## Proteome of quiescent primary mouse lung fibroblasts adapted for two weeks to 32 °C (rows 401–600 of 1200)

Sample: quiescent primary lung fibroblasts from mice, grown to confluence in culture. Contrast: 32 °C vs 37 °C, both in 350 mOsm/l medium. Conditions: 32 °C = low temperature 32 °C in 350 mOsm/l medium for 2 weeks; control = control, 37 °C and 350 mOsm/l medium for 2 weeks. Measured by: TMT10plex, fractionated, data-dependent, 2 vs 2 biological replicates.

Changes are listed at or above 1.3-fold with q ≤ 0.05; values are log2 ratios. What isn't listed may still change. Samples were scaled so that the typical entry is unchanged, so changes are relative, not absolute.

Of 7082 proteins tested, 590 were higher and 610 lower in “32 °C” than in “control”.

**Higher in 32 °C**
Mtmr9 (Myotubularin-related protein 9) [Q9Z2D0]: +0.6, 2/2 agree, q=0.005; Gusb (Beta-glucuronidase) [P12265]: +0.6, 2/2 agree, q=0.02; Rgl1 (Ral guanine nucleotide dissociation stimulator-like 1) [Q60695]: +0.6, 2/2 agree, q=0.02; Phkg2 (Phosphorylase b kinase gamma catalytic chain, liver/testis isoform) [Q9DB30]: +0.6, 2/2 agree, q=0.005; Prrg3 (Transmembrane gamma-carboxyglutamic acid protein 3) [Q6PAQ9]: +0.6, 2/2 agree, q=0.007; Acad8 (Isobutyryl-CoA dehydrogenase, mitochondrial) [Q9D7B6]: +0.6, 2/2 agree, q=0.003; Kank1 (KN motif and ankyrin repeat domains 1) [E9Q238]: +0.6, 2/2 agree, q=0.005; C1qtnf5 (Complement C1q tumor necrosis factor-related protein 5) [Q8K479]: +0.6, 2/2 agree, q=0.02; Msrb3 (Methionine-R-sulfoxide reductase B3, mitochondrial) [Q8BU85]: +0.6, 2/2 agree, q=0.008; Slc7a6 (Y+L amino acid transporter 2) [Q8BGK6]: +0.6, 2/2 agree, q=0.04; Slc12a2 (Solute carrier family 12 member 2) [P55012]: +0.6, 2/2 agree, q=0.009; Cilp2 (Cartilage intermediate layer protein 2) [D3Z7H8]: +0.6, 2/2 agree, q=0.009; Myo7a (Unconventional myosin-VIIa) [P97479]: +0.6, 2/2 agree, q=0.01; Hbegf (Proheparin-binding EGF-like growth factor) [Q06186]: +0.6, 2/2 agree, q=0.007; Mrc2 (C-type mannose receptor 2) [Q64449]: +0.6, 2/2 agree, q=0.006; Mrpl55 (Large ribosomal subunit protein mL55) [Q9CZ83]: +0.6, 2/2 agree, q=0.01; Aida (Axin interactor, dorsalization-associated protein) [Q8C4Q6]: +0.6, 2/2 agree, q=0.008; Dnajc28 (DnaJ homolog subfamily C member 28) [Q8VCE1]: +0.6, 2/2 agree, q=0.02.
Fcgrt (IgG receptor FcRn large subunit p51) [Q61559]: +0.6, 2/2 agree, q=0.02; Ttc19 (Tetratricopeptide repeat protein 19, mitochondrial) [Q8CC21]: +0.6, 2/2 agree, q=0.01; Unc119 (Protein unc-119 homolog A) [Q9Z2R6]: +0.6, 2/2 agree, q=0.01; Dlg4 (Disks large homolog 4) [Q62108]: +0.6, 2/2 agree, q=0.01; Nod1 (Nucleotide-binding oligomerization domain-containing protein 1) [Q8BHB0]: +0.6, 2/2 agree, q=0.03; Plin3 (Perilipin-3) [Q9DBG5]: +0.6, 2/2 agree, q=0.006; Cox7a2 (Cytochrome c oxidase subunit 7A2, mitochondrial) [P48771]: +0.6, 2/2 agree, q=0.005; Nfatc4 (Nuclear factor of activated T-cells, cytoplasmic 4) [Q8K120]: +0.6, 2/2 agree, q=0.01; Dnajc17 (DnaJ homolog subfamily C member 17) [Q91WT4]: +0.6, 2/2 agree, q=0.008; Dclk1 (Dclk1 protein) [Q8VDT3]: +0.6, 2/2 agree, q=0.007; Arih2 (E3 ubiquitin-protein ligase ARIH2) [Q9Z1K6]: +0.6, 2/2 agree, q=0.004; Upk3b (Uroplakin-3b) [Q80YF6]: +0.6, 2/2 agree, q=0.02; Thg1l (Probable tRNA(His) guanylyltransferase) [Q9CY52]: +0.6, 2/2 agree, q=0.01; Gsta4 (Glutathione S-transferase A4) [P24472]: +0.6, 2/2 agree, q=0.007; Acan (Aggrecan core protein) [Q61282]: +0.6, 2/2 agree, q=0.006; Uaca (Uveal autoantigen with coiled-coil domains and ankyrin repeats) [Q8CGB3]: +0.6, 2/2 agree, q=0.005; Gpm6a (Neuronal membrane glycoprotein M6-a) [P35802]: +0.6, 2/2 agree, q=0.01; Itgb4 (Integrin beta-4) [A2A863]: +0.6, 2/2 agree, q=0.005.
Man2b1 (Lysosomal alpha-mannosidase) [O09159]: +0.6, 2/2 agree, q=0.004; Mtmr7 (Phosphatidylinositol-3-phosphate phosphatase MTMR7) [Q9Z2C9]: +0.6, 2/2 agree, q=0.004; Obscn (Obscurin) [A2AAJ9]: +0.6, 2/2 agree, q=0.02; Trim46 (Tripartite motif-containing protein 46) [Q7TNM2]: +0.6, 2/2 agree, q=0.05; Akt1 (RAC-alpha serine/threonine-protein kinase) [P31750]: +0.6, 2/2 agree, q=0.004; Nqo1 (NAD(P)H dehydrogenase [quinone] 1) [Q64669]: +0.6, 2/2 agree, q=0.006; Cox6c (Cytochrome c oxidase subunit 6C) [Q9CPQ1]: +0.6, 2/2 agree, q=0.02; Tmsb15b1 (Thymosin beta) [A2AF33]: +0.6, 2/2 agree, q=0.004; Csnk1e (Casein kinase I isoform epsilon) [Q9JMK2]: +0.6, 2/2 agree, q=0.007; Cyp4f16 (Cytochrome P450 CYP4F16) [Q99N17]: +0.6, 2/2 agree, q=0.02; Neo1 (Neogenin) [P97798]: +0.6, 2/2 agree, q=0.008; Brat1 (Integrator complex assembly factor BRAT1) [Q8C3R1]: +0.6, 2/2 agree, q=0.01; Palmd (Palmdelphin) [Q9JHU2]: +0.6, 2/2 agree, q=0.009; Tnks (Poly [ADP-ribose] polymerase tankyrase-1) [Q6PFX9]: +0.6, 2/2 agree, q=0.01; Plbd2 (Putative phospholipase B-like 2) [Q3TCN2]: +0.6, 2/2 agree, q=0.006; Anxa11 (Annexin A11) [P97384]: +0.6, 2/2 agree, q=0.008; Ehd3 (EH domain-containing protein 3) [Q9QXY6]: +0.6, 2/2 agree, q=0.004; Rhpn2 (Rhophilin-2) [Q8BWR8]: +0.6, 2/2 agree, q=0.006.
Mxra8 (Matrix remodeling-associated protein 8) [Q9DBV4]: +0.6, 2/2 agree, q=0.03; Gnpda2 (Glucosamine-6-phosphate deaminase 2) [Q9CRC9]: +0.6, 2/2 agree, q=0.004; Pex16 (Peroxisomal membrane protein PEX16) [Q91XC9]: +0.6, 2/2 agree, q=0.03; Tbc1d22a (TBC1 domain family member 22A) [Q8R5A6]: +0.6, 2/2 agree, q=0.005; Anxa2 (Annexin A2) [P07356]: +0.6, 2/2 agree, q=0.02; Cdc42bpa (Serine/threonine-protein kinase MRCK alpha) [Q3UU96]: +0.6, 2/2 agree, q=0.008; Smyd5 (Protein-lysine N-trimethyltransferase SMYD5) [Q3TYX3]: +0.6, 2/2 agree, q=0.01; Pdlim2 (PDZ and LIM domain protein 2) [Q8R1G6]: +0.6, 2/2 agree, q=0.004; Acat3 (Acetyl CoA transferase-like protein) [Q8R4V3]: +0.6, 2/2 agree, q=0.01; Nosip (Nitric oxide synthase-interacting protein) [Q9D6T0]: +0.6, 2/2 agree, q=0.03; App (Amyloid-beta precursor protein) [P12023]: +0.6, 2/2 agree, q=0.005; Thumpd3 (tRNA (guanine(6)-N(2))-methyltransferase THUMP3) [P97770]: +0.6, 2/2 agree, q=0.009; Hdac1 (Histone deacetylase 1) [O09106]: +0.6, 2/2 agree, q=0.02; Ttc7a (Tetratricopeptide repeat protein 7A) [Q8BGB2]: +0.6, 2/2 agree, q=0.03; Fuca1 (Tissue alpha-L-fucosidase) [Q99LJ1]: +0.6, 2/2 agree, q=0.004; Sirt2 (NAD-dependent protein deacetylase sirtuin-2) [Q8VDQ8]: +0.6, 2/2 agree, q=0.005; Slc11a2 (Natural resistance-associated macrophage protein 2) [P49282]: +0.6, 2/2 agree, q=0.03; Sh3pxd2b (SH3 and PX domain-containing protein 2B) [A2AAY5]: +0.5, 2/2 agree, q=0.005.
Atp6v0a2 (V-type proton ATPase 116 kDa subunit a 2) [P15920]: +0.5, 2/2 agree, q=0.05; Nt5e (5'-nucleotidase) [Q61503]: +0.5, 2/2 agree, q=0.009; Ankib1 (Ankyrin repeat and IBR domain-containing protein 1) [Q6ZPS6]: +0.5, 2/2 agree, q=0.01; Tatdn3 (Putative deoxyribonuclease TATDN3) [Q3U1C6]: +0.5, 2/2 agree, q=0.02; Enpp4 (Bis(5'-adenosyl)-triphosphatase enpp4) [Q8BTJ4]: +0.5, 2/2 agree, q=0.005; Dock6 (Dedicator of cytokinesis protein 6) [Q8VDR9]: +0.5, 2/2 agree, q=0.02; Mapk14 (Mitogen-activated protein kinase 14) [P47811]: +0.5, 2/2 agree, q=0.005; Sts (Steryl-sulfatase) [P50427]: +0.5, 2/2 agree, q=0.01; Abcc5 (ATP-binding cassette sub-family C member 5) [Q9R1X5]: +0.5, 2/2 agree, q=0.04; Abcf3 (ATP-binding cassette sub-family F member 3) [Q8K268]: +0.5, 2/2 agree, q=0.005; Twf1 (Twinfilin-1) [Q91YR1]: +0.5, 2/2 agree, q=0.004; Synpo (Synaptopodin) [E9Q3E2]: +0.5, 2/2 agree, q=0.004; Abr (Active breakpoint cluster region-related protein) [Q5SSL4]: +0.5, 2/2 agree, q=0.006; Akap13 (A-kinase anchor protein 13) [E9Q394]: +0.5, 2/2 agree, q=0.006; Atox1 (Copper transport protein ATOX1) [O08997]: +0.5, 2/2 agree, q=0.01; Golm1 (Golgi membrane protein 1) [Q91XA2]: +0.5, 2/2 agree, q=0.03; Ddb2 (DNA damage-binding protein 2) [Q99J79]: +0.5, 2/2 agree, q=0.03; Ift22 (Intraflagellar transport protein 22 homolog) [Q9DAI2]: +0.5, 2/2 agree, q=0.006.
Mapre2 (Microtubule-associated protein RP/EB family member 2) [Q8R001]: +0.5, 2/2 agree, q=0.004; Apbb1 (Amyloid beta precursor protein binding family B member 1) [Q9QXJ1]: +0.5, 2/2 agree, q=0.009; Lgmn (Legumain) [O89017]: +0.5, 2/2 agree, q=0.004; Srsf5 (Serine/arginine-rich splicing factor 5) [O35326]: +0.5, 2/2 agree, q=0.005; Adck5 (Uncharacterized aarF domain-containing protein kinase 5) [Q80V03]: +0.5, 2/2 agree, q=0.02; Prkaca (cAMP-dependent protein kinase catalytic subunit alpha) [P05132]: +0.5, 2/2 agree, q=0.006; Sh3bp5l (SH3 domain-binding protein 5-like) [Q99LH9]: +0.5, 2/2 agree, q=0.01; Maged2 (Melanoma-associated antigen D1) [Q99PB4]: +0.5, 2/2 agree, q=0.01; Stx18 (Syntaxin-18) [Q8VDS8]: +0.5, 2/2 agree, q=0.01; Frmd6 (FERM domain-containing protein 6) [Q8C0V9]: +0.5, 2/2 agree, q=0.01.

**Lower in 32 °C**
Zcchc9 (Zinc finger CCHC domain-containing protein 9) [Q8R1J3]: -0.6, 2/2 agree, q=0.008; Fuca2 (Plasma alpha-L-fucosidase) [Q99KR8]: -0.6, 2/2 agree, q=0.005; Hmgb2 (High mobility group protein B2) [P30681]: -0.6, 2/2 agree, q=0.007; Hmmr (Hyaluronan mediated motility receptor) [Q00547]: -0.6, 2/2 agree, q=0.009; Actc1/Acta1 (Actin, alpha cardiac muscle 1) [P68033]: -0.6, 2/2 agree, q=0.005; Kif23 (Kinesin-like protein KIF23) [E9Q5G3]: -0.6, 2/2 agree, q=0.02; Nop10 (H/ACA ribonucleoprotein complex subunit 3) [Q9CQS2]: -0.6, 2/2 agree, q=0.01; Zrsr2 (U2 small nuclear ribonucleoprotein auxiliary factor 35 kDa subunit-related protein 2) [Q62377]: -0.6, 2/2 agree, q=0.008; Ddx50 (ATP-dependent RNA helicase DDX50) [Q99MJ9]: -0.6, 2/2 agree, q=0.003; Rcn1 (Reticulocalbin-1) [Q05186]: -0.6, 2/2 agree, q=0.006; Aoc2/Aoc3 (Amine oxidase [copper-containing] 2) [Q812C9]: -0.6, 2/2 agree, q=0.03; Pdia3 (Protein disulfide-isomerase A3) [P27773]: -0.6, 2/2 agree, q=0.008; Rgn (Regucalcin) [Q64374]: -0.6, 2/2 agree, q=0.02; Tagln (Transgelin) [P37804]: -0.6, 2/2 agree, q=0.01; Layn (Layilin) [Q8C351]: -0.6, 2/2 agree, q=0.01; Carm1 (Histone-arginine methyltransferase CARM1) [Q9WVG6]: -0.6, 2/2 agree, q=0.003; Nampt (Nicotinamide phosphoribosyltransferase) [Q99KQ4]: -0.6, 2/2 agree, q=0.01.
Polr2m (Polymerase (RNA) II (DNA directed) polypeptide M) [A0A3B2WBC6]: -0.6, 2/2 agree, q=0.008; Gdf6 (Growth/differentiation factor 6) [P43028]: -0.6, 2/2 agree, q=0.003; Btd (Biotinidase) [Q8CIF4]: -0.6, 2/2 agree, q=0.008; Nucks1 (Nuclear ubiquitous casein and cyclin-dependent kinase substrate 1) [Q80XU3]: -0.6, 2/2 agree, q=0.02; Rpl6 (Large ribosomal subunit protein eL6) [P47911]: -0.6, 2/2 agree, q=0.02; Srp19 (Signal recognition particle 19 kDa protein) [Q9D7A6]: -0.6, 2/2 agree, q=0.004; Twsg1 (Twisted gastrulation protein homolog 1) [Q9EP52]: -0.6, 2/2 agree, q=0.02; Pals2 (Protein PALS2) [Q9JLB0]: -0.6, 2/2 agree, q=0.003; Acly (ATP-citrate synthase) [Q91V92]: -0.6, 2/2 agree, q=0.004; Ier5 (Immediate early response gene 5 protein) [O89113]: -0.6, 2/2 agree, q=0.02; Atp6ap2 (Renin receptor) [Q9CYN9]: -0.6, 2/2 agree, q=0.005; Msmo1 (Methylsterol monooxygenase 1) [Q9CRA4]: -0.6, 2/2 agree, q=0.02; Ldhd (Probable D-lactate dehydrogenase, mitochondrial) [Q7TNG8]: -0.6, 2/2 agree, q=0.005; Tsr1 (Pre-rRNA-processing protein TSR1 homolog) [Q5SWD9]: -0.6, 2/2 agree, q=0.008; Dpp9 (Dipeptidyl peptidase 9) [Q8BVG4]: -0.6, 2/2 agree, q=0.004; Kifc1 (Kinesin-like protein KIFC1) [Q9QWT9]: -0.6, 2/2 agree, q=0.01; Hspe1 (10 kDa heat shock protein, mitochondrial) [Q64433]: -0.6, 2/2 agree, q=0.003.
Angptl2 (Angiopoietin-related protein 2) [Q9R045]: -0.6, 2/2 agree, q=0.004; Pdpn (Podoplanin) [Q62011]: -0.6, 2/2 agree, q=0.005; Surf2 (Surfeit locus protein 2) [P09926]: -0.6, 2/2 agree, q=0.03; Pcnp (PEST proteolytic signal-containing nuclear protein) [Q6P8I4]: -0.6, 2/2 agree, q=0.004; Col5a2 (Collagen alpha-2(V) chain) [Q3U962]: -0.6, 2/2 agree, q=0.009; Ctcf (Transcriptional repressor CTCF) [Q61164]: -0.6, 2/2 agree, q=0.02; Vezf1 (Vascular endothelial zinc finger 1) [Q5SXC4]: -0.6, 2/2 agree, q=0.01; Htra1 (Serine protease HTRA1) [Q9R118]: -0.6, 2/2 agree, q=0.003; Derl1 (Derlin-1) [Q99J56]: -0.6, 2/2 agree, q=0.009; Dbr1 (Lariat debranching enzyme) [Q923B1]: -0.6, 2/2 agree, q=0.03; Sqle (Squalene monooxygenase) [P52019]: -0.6, 2/2 agree, q=0.004; Hnrnph3 (Heterogeneous nuclear ribonucleoprotein H3) [D3Z3N4]: -0.6, 2/2 agree, q=0.004; Cst3 (Cystatin-C) [P21460]: -0.6, 2/2 agree, q=0.01; Fkbp2 (Peptidyl-prolyl cis-trans isomerase FKBP2) [P45878]: -0.6, 2/2 agree, q=0.008; Gclc (Glutamate--cysteine ligase catalytic subunit) [P97494]: -0.6, 2/2 agree, q=0.008; Hdhd2 (Haloacid dehalogenase-like hydrolase domain-containing protein 2) [Q3UGR5]: -0.6, 2/2 agree, q=0.03; P4hb (Protein disulfide-isomerase) [P09103]: -0.6, 2/2 agree, q=0.005.
Gstp1/Gstp2 (Glutathione S-transferase P 1) [P19157]: -0.6, 2/2 agree, q=0.008; Sema3e (Semaphorin-3E) [P70275]: -0.6, 2/2 agree, q=0.006; Rcc1 (Regulator of chromosome condensation) [Q8VE37]: -0.6, 2/2 agree, q=0.005; Fdps (Farnesyl pyrophosphate synthase) [Q920E5]: -0.6, 2/2 agree, q=0.01; Zfx (Zinc finger X-chromosomal protein) [P17012]: -0.6, 2/2 agree, q=0.02; Ntn4 (Netrin-4) [Q9JI33]: -0.6, 2/2 agree, q=0.008; Dmxl2 (DmX-like protein 2) [Q8BPN8]: -0.6, 2/2 agree, q=0.03; Zc3h12a (Endoribonuclease ZC3H12A) [Q5D1E7]: -0.6, 2/2 agree, q=0.03; Chmp1b1 (Charged multivesicular body protein 1B1) [Q99LU0]: -0.6, 2/2 agree, q=0.04; Dnaja1 (DnaJ homolog subfamily A member 1) [P63037]: -0.6, 2/2 agree, q=0.004; Tpbg (Trophoblast glycoprotein) [Q9Z0L0]: -0.6, 2/2 agree, q=0.005; Rab3ip (Rab-3A-interacting protein) [Q68EF0]: -0.6, 2/2 agree, q=0.01; Cfh (Complement factor H) [P06909]: -0.6, 2/2 agree, q=0.003; Hnrnpc (Heterogeneous nuclear ribonucleoproteins C1/C2) [Q9Z204]: -0.6, 2/2 agree, q=0.004; Dcps (m7GpppX diphosphatase) [Q9DAR7]: -0.6, 2/2 agree, q=0.007; Gltp (Glycolipid transfer protein) [Q9JL62]: -0.6, 2/2 agree, q=0.03; Sub1 (Activated RNA polymerase II transcriptional coactivator p15) [P11031]: -0.6, 2/2 agree, q=0.007.
Rdh10 (Retinol dehydrogenase 10) [Q8VCH7]: -0.6, 2/2 agree, q=0.02; Plekha2 (Pleckstrin homology domain-containing family A member 2) [Q9ERS5]: -0.6, 2/2 agree, q=0.005; Asph (Aspartyl/asparaginyl beta-hydroxylase) [Q8BSY0]: -0.6, 2/2 agree, q=0.01; Otub2 (Ubiquitin thioesterase OTUB2) [Q9CQX0]: -0.6, 2/2 agree, q=0.03; P4ha1 (Prolyl 4-hydroxylase subunit alpha-1) [Q60715]: -0.6, 2/2 agree, q=0.005; Canx (Calnexin) [P35564]: -0.6, 2/2 agree, q=0.03; H2bc12/H2bc7/Hist1h2bp/… (Histone H2B type 1-K) [Q8CGP1]: -0.6, 2/2 agree, q=0.01; Kif21b (Kinesin-like protein KIF21B) [Q9QXL1]: -0.6, 2/2 agree, q=0.006; Ngf (Beta-nerve growth factor) [P01139]: -0.6, 2/2 agree, q=0.008; Rps6 (Small ribosomal subunit protein eS6) [P62754]: -0.6, 2/2 agree, q=0.04; Abhd11 (sn-1-specific diacylglycerol lipase ABHD11) [Q8K4F5]: -0.6, 2/2 agree, q=0.005; Pafah1b3 (Platelet-activating factor acetylhydrolase IB subunit alpha1) [Q61205]: -0.6, 2/2 agree, q=0.01; Hspd1 (60 kDa heat shock protein, mitochondrial) [P63038]: -0.6, 2/2 agree, q=0.007; Dnajc19 (Mitochondrial import inner membrane translocase subunit TIM14) [Q9CQV7]: -0.6, 2/2 agree, q=0.01; Trank1 (TPR and ankyrin repeat-containing protein 1) [Q8BV79]: -0.6, 2/2 agree, q=0.006; Sec61a2 (Protein transport protein Sec61 subunit alpha isoform 2) [Q9JLR1]: -0.6, 2/2 agree, q=0.05; Cbx8 (Chromobox protein homolog 8) [Q9QXV1]: -0.6, 2/2 agree, q=0.007.
Chordc1 (Cysteine and histidine-rich domain-containing protein 1) [Q9D1P4]: -0.6, 2/2 agree, q=0.009; Ptprk (Receptor-type tyrosine-protein phosphatase kappa) [P35822]: -0.6, 2/2 agree, q=0.004; Plod3 (Multifunctional procollagen lysine hydroxylase and glycosyltransferase LH3) [Q9R0E1]: -0.5, 2/2 agree, q=0.008; Slc43a3 (Equilibrative nucleobase transporter 1) [A2AVZ9]: -0.5, 2/2 agree, q=0.006; Adamts5 (A disintegrin and metalloproteinase with thrombospondin motifs 5) [Q9R001]: -0.5, 2/2 agree, q=0.008; Prkcsh (Glucosidase 2 subunit beta) [O08795]: -0.5, 2/2 agree, q=0.005; Psmb9 (Proteasome subunit beta type-9) [P28076]: -0.5, 2/2 agree, q=0.04; Fkbp4 (Peptidyl-prolyl cis-trans isomerase FKBP4) [P30416]: -0.5, 2/2 agree, q=0.008; Lyar (Cell growth-regulating nucleolar protein) [Q08288]: -0.5, 2/2 agree, q=0.01; Tomm34 (Mitochondrial import receptor subunit TOM34) [Q9CYG7]: -0.5, 2/2 agree, q=0.006; Cenpp (Centromere protein P) [Q9CZ92]: -0.5, 2/2 agree, q=0.03; Mib1 (E3 ubiquitin-protein ligase MIB1) [Q80SY4]: -0.5, 2/2 agree, q=0.01; Rps18 (Small ribosomal subunit protein uS13) [P62270]: -0.5, 2/2 agree, q=0.006; Nfatc2ip (NFATC2-interacting protein) [O09130]: -0.5, 2/2 agree, q=0.04; Cdkn1b (Cyclin-dependent kinase inhibitor 1B) [P46414]: -0.5, 2/2 agree, q=0.006.